Schizosaccharomyces pombe SPAC694.03 (Putative nicotinamide mononucleotide adenylyltransferase)

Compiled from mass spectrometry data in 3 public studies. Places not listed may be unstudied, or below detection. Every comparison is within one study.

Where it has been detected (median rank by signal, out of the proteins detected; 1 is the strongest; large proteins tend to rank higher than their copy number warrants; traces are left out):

  cultured cells [#2400 of 3600 (1 study)]

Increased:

  Schizosaccharomyces pombe whole-cell lysates; phosphate-free medium for 12 h vs before starvation: 1.4x
  Schizosaccharomyces pombe whole-cell lysates; phosphate-free medium for 24 h vs before starvation: 1.6x
  culture medium of Schizosaccharomyces pombe cells grown in defined synthetic medium for 12 h; phosphate starvation for 12 h vs phosphate-replete medium: 2.4x (n=3)